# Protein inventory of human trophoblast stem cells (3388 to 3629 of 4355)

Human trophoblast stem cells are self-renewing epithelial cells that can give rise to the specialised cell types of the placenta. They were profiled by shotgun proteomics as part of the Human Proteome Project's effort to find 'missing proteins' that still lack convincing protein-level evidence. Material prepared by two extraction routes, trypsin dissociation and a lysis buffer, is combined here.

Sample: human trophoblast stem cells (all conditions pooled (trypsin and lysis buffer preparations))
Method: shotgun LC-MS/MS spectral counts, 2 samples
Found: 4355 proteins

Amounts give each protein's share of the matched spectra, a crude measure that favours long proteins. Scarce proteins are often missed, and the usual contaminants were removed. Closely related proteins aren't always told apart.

MVK, Mevalonate kinase; 48 ppm
NDUFB7, NADH dehydrogenase [ubiquinone] 1 beta subcomplex subunit 7; 48 ppm
STX8, Syntaxin-8; 48 ppm
MGME1, Mitochondrial genome maintenance exonuclease 1; 48 ppm
SERINC1, Serine incorporator 1; 48 ppm
RPL36A, Large ribosomal subunit protein eL42; 48 ppm
BUB1B, Mitotic checkpoint serine/threonine-protein kinase BUB1 beta; 48 ppm
DDX41, Probable ATP-dependent RNA helicase DDX41; 48 ppm
RAB8A, Ras-related protein Rab-8A; 48 ppm
IRF2BPL, Probable E3 ubiquitin-protein ligase IRF2BPL; 48 ppm
CC2D1B, Coiled-coil and C2 domain-containing protein 1B; 48 ppm
WDR47, WD repeat-containing protein 47; 48 ppm
JCAD, Junctional cadherin 5-associated protein; 46 ppm, found in 1 of 2
MOB1A, MOB kinase activator 1A; 46 ppm, found in 1 of 2
MORC3, MORC family CW-type zinc finger protein 3; 46 ppm, found in 1 of 2
PRC1, Protein regulator of cytokinesis 1; 46 ppm, found in 1 of 2
PIK3C3, Phosphatidylinositol 3-kinase catalytic subunit type 3; 46 ppm, found in 1 of 2
DDX51, ATP-dependent RNA helicase DDX51; 46 ppm, found in 1 of 2
NAA16, N-alpha-acetyltransferase 16, NatA auxiliary subunit; 46 ppm, found in 1 of 2
SMAD2, Mothers against decapentaplegic homolog 2; 46 ppm, found in 1 of 2
NSMCE2, E3 SUMO-protein ligase NSE2; 46 ppm, found in 1 of 2
ACTC1, Actin, alpha cardiac muscle 1; 46 ppm, found in 1 of 2
PANK4, 4'-phosphopantetheine phosphatase; 46 ppm, found in 1 of 2
SNRPGP15, Putative small nuclear ribonucleoprotein G-like protein 15; 46 ppm, found in 1 of 2
GTF2E1, General transcription factor IIE subunit 1; 46 ppm, found in 1 of 2
NIPBL, Nipped-B-like protein; 46 ppm, found in 1 of 2
CSTF2T, Cleavage stimulation factor subunit 2 tau variant; 46 ppm, found in 1 of 2
HMGCR, 3-hydroxy-3-methylglutaryl-coenzyme A reductase; 46 ppm, found in 1 of 2
HDHD3, Haloacid dehalogenase-like hydrolase domain-containing protein 3; 45 ppm, found in 1 of 2
CYP1A1, Cytochrome P450 1A1; 45 ppm, found in 1 of 2
SNRPG, Small nuclear ribonucleoprotein G; 45 ppm, found in 1 of 2
MTCH1, Mitochondrial carrier homolog 1; 45 ppm, found in 1 of 2
GPAT4, Glycerol-3-phosphate acyltransferase 4; 43 ppm
MRPS11, Small ribosomal subunit protein uS11m; 43 ppm
TTC19, Tetratricopeptide repeat protein 19, mitochondrial; 43 ppm
MAP4K5, Mitogen-activated protein kinase kinase kinase kinase 5; 43 ppm
MAPK9, Mitogen-activated protein kinase 9; 43 ppm
TM9SF1, Transmembrane 9 superfamily member 1; 43 ppm
DBR1, Lariat debranching enzyme; 43 ppm
RAB6B, Ras-related protein Rab-6B; 43 ppm
DGKZ, Diacylglycerol kinase zeta; 43 ppm
VPS25, Vacuolar protein-sorting-associated protein 25; 43 ppm
RIPOR2, Rho family-interacting cell polarization regulator 2; 43 ppm
TRA2A, Transformer-2 protein homolog alpha; 43 ppm
ACOT13, Acyl-coenzyme A thioesterase 13; 43 ppm
TSNAX, Translin-associated protein X; 43 ppm
CEP290, Centrosomal protein of 290 kDa; 43 ppm
SGPP1, Sphingosine-1-phosphate phosphatase 1; 43 ppm
UBQLN4, Ubiquilin-4; 43 ppm
ITIH5, Inter-alpha-trypsin inhibitor heavy chain H5; 43 ppm
MAPKAPK3, MAP kinase-activated protein kinase 3; 43 ppm
SUZ12, Polycomb protein SUZ12; 43 ppm
CHMP7, Charged multivesicular body protein 7; 43 ppm
VPS37A, Vacuolar protein sorting-associated protein 37A; 43 ppm
FBLN1, Fibulin-1; 42 ppm
RNASEH2A, Ribonuclease H2 subunit A; 42 ppm
ZC3H7A, Zinc finger CCCH domain-containing protein 7A; 42 ppm
RING1, E3 ubiquitin-protein ligase RING1; 42 ppm
TMEM209, Transmembrane protein 209; 42 ppm
USP11, Ubiquitin carboxyl-terminal hydrolase 11; 42 ppm
YRDC, Threonylcarbamoyl-AMP synthase; 42 ppm
CD59, CD59 glycoprotein; 42 ppm
ABHD16A, Phosphatidylserine lipase ABHD16A; 42 ppm
FAH, Fumarylacetoacetase; 42 ppm
GINS1, DNA replication complex GINS protein PSF1; 42 ppm
ZNF622, Cytoplasmic 60S subunit biogenesis factor ZNF622; 42 ppm
PFDN4, Prefoldin subunit 4; 42 ppm
NBN, Nibrin; 42 ppm
NDUFA11, NADH dehydrogenase [ubiquinone] 1 alpha subcomplex subunit 11; 42 ppm
LARP4B, La-related protein 4B; 42 ppm
PTBP2, Polypyrimidine tract-binding protein 2; 42 ppm
PROCR, Endothelial protein C receptor; 42 ppm
FGD4, FYVE, RhoGEF and PH domain-containing protein 4; 42 ppm
RPL35, Large ribosomal subunit protein uL29; 42 ppm
PEX11B, Peroxisomal membrane protein 11B; 42 ppm
KNTC1, Kinetochore-associated protein 1; 42 ppm
VPS52, Vacuolar protein sorting-associated protein 52 homolog; 42 ppm
SOD2, Superoxide dismutase [Mn], mitochondrial; 42 ppm
CDC34, Ubiquitin-conjugating enzyme E2 R1; 42 ppm
ABCB6, ATP-binding cassette sub-family B member 6; 42 ppm
ARHGAP29, Rho GTPase-activating protein 29; 42 ppm
MORF4L1, Mortality factor 4-like protein 1; 42 ppm
MCRIP1, Mapk-regulated corepressor-interacting protein 1; 42 ppm
AKT2, RAC-beta serine/threonine-protein kinase; 42 ppm
UTP18, U3 small nucleolar RNA-associated protein 18 homolog; 42 ppm
NCOA5, Nuclear receptor coactivator 5; 42 ppm
COMT, Catechol O-methyltransferase; 42 ppm
NBEAL2, Neurobeachin-like protein 2; 42 ppm
PGAM5, Serine/threonine-protein phosphatase PGAM5, mitochondrial; 42 ppm
CHID1, Chitinase domain-containing protein 1; 42 ppm
EPHX1, Epoxide hydrolase 1; 42 ppm
PDHX, Pyruvate dehydrogenase protein X component, mitochondrial; 42 ppm
NT5C, 5'(3')-deoxyribonucleotidase, cytosolic type; 42 ppm
SRXN1, Sulfiredoxin-1; 42 ppm
DHODH, Dihydroorotate dehydrogenase (quinone), mitochondrial; 42 ppm
BRAF, Serine/threonine-protein kinase B-raf; 42 ppm
CALCOCO1, Calcium-binding and coiled-coil domain-containing protein 1; 42 ppm
POLR2G, DNA-directed RNA polymerase II subunit RPB7; 42 ppm
TAOK3, Serine/threonine-protein kinase TAO3; 42 ppm
RHEB, GTP-binding protein Rheb; 42 ppm
SIRT2, NAD-dependent protein deacetylase sirtuin-2; 42 ppm
CAMLG, Guided entry of tail-anchored proteins factor CAMLG; 42 ppm
CLN5, Bis(monoacylglycero)phosphate synthase CLN5; 42 ppm
IRF3, Interferon regulatory factor 3; 42 ppm
PDE6D, Retinal rod rhodopsin-sensitive cGMP 3',5'-cyclic phosphodiesterase subunit delta; 42 ppm
NOP10, H/ACA ribonucleoprotein complex subunit 3; 42 ppm
PRPF38B, Pre-mRNA-splicing factor 38B; 42 ppm
HS2ST1, Heparan sulfate 2-O-sulfotransferase 1; 42 ppm
KCT2, Keratinocyte-associated transmembrane protein 2; 42 ppm
FCHO2, F-BAR domain only protein 2; 42 ppm
MRPL53, Large ribosomal subunit protein mL53; 42 ppm
NSUN5, 28S rRNA (cytosine-C(5))-methyltransferase; 42 ppm
SKP2, S-phase kinase-associated protein 2; 42 ppm
CALCOCO2, Calcium-binding and coiled-coil domain-containing protein 2; 42 ppm
NFATC2, Nuclear factor of activated T-cells, cytoplasmic 2; 42 ppm
DHPS, Deoxyhypusine synthase; 42 ppm
MYDGF, Myeloid-derived growth factor; 42 ppm
TRADD, Tumor necrosis factor receptor type 1-associated DEATH domain protein; 42 ppm
CBFB, Core-binding factor subunit beta; 42 ppm
WDR75, WD repeat-containing protein 75; 42 ppm
GPX8, Probable glutathione peroxidase 8; 42 ppm
UBE2T, Ubiquitin-conjugating enzyme E2 T; 42 ppm
TNS4, Tensin-4; 42 ppm
ISY1, Pre-mRNA-splicing factor ISY1 homolog; 42 ppm
SDC4, Syndecan-4; 42 ppm
POLB, DNA polymerase beta; 42 ppm
HAUS1, HAUS augmin-like complex subunit 1; 42 ppm
FPGT, Fucose-1-phosphate guanylyltransferase; 42 ppm
KCNK1, Potassium channel subfamily K member 1; 42 ppm
PMEL, Melanocyte protein PMEL; 42 ppm
GMPR, GMP reductase 1; 42 ppm
SECISBP2L, Selenocysteine insertion sequence-binding protein 2-like; 42 ppm
TRIP13, Pachytene checkpoint protein 2 homolog; 42 ppm
TMUB1, Transmembrane and ubiquitin-like domain-containing protein 1; 41 ppm
SLC35F2, Solute carrier family 35 member F2; 41 ppm
MRM3, rRNA methyltransferase 3, mitochondrial; 41 ppm
AHDC1, Transcription factor Gibbin; 41 ppm
APOL2, Apolipoprotein L2; 41 ppm
BLOC1S1, Biogenesis of lysosome-related organelles complex 1 subunit 1; 41 ppm
GSK3A, Glycogen synthase kinase-3 alpha; 41 ppm
CCM2, Cerebral cavernous malformations 2 protein; 41 ppm
EYA3, Protein phosphatase EYA3; 41 ppm
SLC33A1, Acetyl-coenzyme A transporter 1; 41 ppm
LSM3, U6 snRNA-associated Sm-like protein LSm3; 41 ppm
VMA21, Vacuolar ATPase assembly integral membrane protein VMA21; 41 ppm
PEX3, Peroxisomal biogenesis factor 3; 41 ppm
CHCHD6, MICOS complex subunit MIC25; 41 ppm
KATNA1, Katanin p60 ATPase-containing subunit A1; 41 ppm
HYI, Putative hydroxypyruvate isomerase; 41 ppm
OS9, Protein OS-9; 41 ppm
UBXN4, UBX domain-containing protein 4; 41 ppm
PAK4, Serine/threonine-protein kinase PAK 4; 41 ppm
FAM114A1, Protein NOXP20; 41 ppm
RBM15, RNA-binding protein 15; 41 ppm
RNASEH2C, Ribonuclease H2 subunit C; 41 ppm
AFAP1, Actin filament-associated protein 1; 41 ppm
UHRF1, E3 ubiquitin-protein ligase UHRF1; 41 ppm
DDX10, Probable ATP-dependent RNA helicase DDX10; 41 ppm
TTC4, Tetratricopeptide repeat protein 4; 41 ppm
B3GLCT, Beta-1,3-glucosyltransferase; 41 ppm
PIK3CB, Phosphatidylinositol 4,5-bisphosphate 3-kinase catalytic subunit beta isoform; 41 ppm
TRAFD1, TRAF-type zinc finger domain-containing protein 1; 41 ppm
PDLIM4, PDZ and LIM domain protein 4; 41 ppm
ARFIP2, Arfaptin-2; 41 ppm
RNF181, E3 ubiquitin-protein ligase RNF181; 41 ppm
VAC14, Protein VAC14 homolog; 41 ppm
ARSA, Arylsulfatase A; 41 ppm
RPP38, Ribonuclease P protein subunit p38; 41 ppm
ZDHHC5, Palmitoyltransferase ZDHHC5; 41 ppm
QSOX1, Sulfhydryl oxidase 1; 41 ppm
PSME3IP1, PSME3-interacting protein; 41 ppm
PPP2R3A, Serine/threonine-protein phosphatase 2A regulatory subunit B'' subunit alpha; 41 ppm
SPATS2, Spermatogenesis-associated serine-rich protein 2; 41 ppm
RAB6D, Ras-related protein Rab-6D; 41 ppm
ABI2, Abl interactor 2; 41 ppm
SNTB2, Beta-2-syntrophin; 41 ppm
BLOC1S2, Biogenesis of lysosome-related organelles complex 1 subunit 2; 41 ppm
COG7, Conserved oligomeric Golgi complex subunit 7; 41 ppm
BRI3BP, BRI3-binding protein; 41 ppm
DVL3, Segment polarity protein dishevelled homolog DVL-3; 41 ppm
OXA1L, Mitochondrial inner membrane protein OXA1L; 41 ppm
EPB41, Protein 4.1; 41 ppm
GYG2, Glycogenin-2; 41 ppm
FNTB, Protein farnesyltransferase subunit beta; 41 ppm
WDR70, WD repeat-containing protein 70; 41 ppm
ARHGAP28, Rho GTPase-activating protein 28; 41 ppm
MRPL41, Large ribosomal subunit protein mL41; 41 ppm
AGA, N(4)-(beta-N-acetylglucosaminyl)-L-asparaginase; 41 ppm
GALT, Galactose-1-phosphate uridylyltransferase; 41 ppm
BCKDK, Branched-chain alpha-ketoacid dehydrogenase kinase; 41 ppm
PPP2R5E, Serine/threonine-protein phosphatase 2A 56 kDa regulatory subunit epsilon isoform; 41 ppm
GOLPH3L, Golgi phosphoprotein 3-like; 41 ppm
BNIP3, BCL2/adenovirus E1B 19 kDa protein-interacting protein 3; 41 ppm
RAB11B, Ras-related protein Rab-11B; 41 ppm
CHMP2B, Charged multivesicular body protein 2b; 41 ppm
POLR1F, DNA-directed RNA polymerase I subunit RPA43; 41 ppm
NBAS, NBAS subunit of NRZ tethering complex; 41 ppm
VPS4A, Vacuolar protein sorting-associated protein 4A; 41 ppm
LRWD1, Leucine-rich repeat and WD repeat-containing protein 1; 41 ppm
RPF1, Ribosome production factor 1; 41 ppm
MVD, Diphosphomevalonate decarboxylase; 41 ppm
DEF6, Differentially expressed in FDCP 6 homolog; 41 ppm
ABL2, Tyrosine-protein kinase ABL2; 41 ppm
HSP90AB4P, Putative heat shock protein HSP 90-beta 4; 41 ppm
LRRFIP2, Leucine-rich repeat flightless-interacting protein 2; 41 ppm
GPATCH8, G patch domain-containing protein 8; 41 ppm
C12orf57, Protein C10; 41 ppm
SCAF8, SR-related and CTD-associated factor 8; 41 ppm
RBM34, RNA-binding protein 34; 41 ppm
TMA16, Translation machinery-associated protein 16; 41 ppm
KNSTRN, Small kinetochore-associated protein; 41 ppm
DDX31, ATP-dependent DNA helicase DDX31; 41 ppm
NUP58, Nucleoporin p58/p45; 41 ppm
SLC7A2, Cationic amino acid transporter 2; 41 ppm
LLGL2, LLGL scribble cell polarity complex component 2; 41 ppm
THEM4, Acyl-coenzyme A thioesterase THEM4; 41 ppm
TRIM21, E3 ubiquitin-protein ligase TRIM21; 41 ppm
PCCB, Propionyl-CoA carboxylase beta chain, mitochondrial; 41 ppm
LPCAT2, Lysophosphatidylcholine acyltransferase 2; 41 ppm
ITM2C, Integral membrane protein 2C; 41 ppm
MAX, Protein max; 41 ppm
FAM234A, Protein FAM234A; 41 ppm
UBE2S, Ubiquitin-conjugating enzyme E2 S; 41 ppm
MED23, Mediator of RNA polymerase II transcription subunit 23; 41 ppm
SPC25, Kinetochore protein Spc25; 41 ppm
H1-4, Histone H1.4; 41 ppm
SLC25A12, Electrogenic aspartate/glutamate antiporter SLC25A12, mitochondrial; 41 ppm
SHC1, SHC-transforming protein 1; 41 ppm
UBASH3B, Ubiquitin-associated and SH3 domain-containing protein B; 41 ppm
GATD1, Glutamine amidotransferase-like class 1 domain-containing protein 1; 41 ppm
DENND10, DENN domain-containing protein 10; 41 ppm
CDKN1A, Cyclin-dependent kinase inhibitor 1; 41 ppm
ERAP1, Endoplasmic reticulum aminopeptidase 1; 41 ppm
CDO1, Cysteine dioxygenase type 1; 40 ppm
TMEM30A, Cell cycle control protein 50A; 40 ppm
CCDC12, Coiled-coil domain-containing protein 12; 40 ppm
ZMAT2, Zinc finger matrin-type protein 2; 40 ppm
NEMF, Ribosome quality control complex subunit NEMF; 40 ppm
RBM28, RNA-binding protein 28; 40 ppm
FRMD6, FERM domain-containing protein 6; 40 ppm
UEVLD, Ubiquitin-conjugating enzyme E2 variant 3; 40 ppm
SNRNP27, U4/U6.U5 small nuclear ribonucleoprotein 27 kDa protein; 40 ppm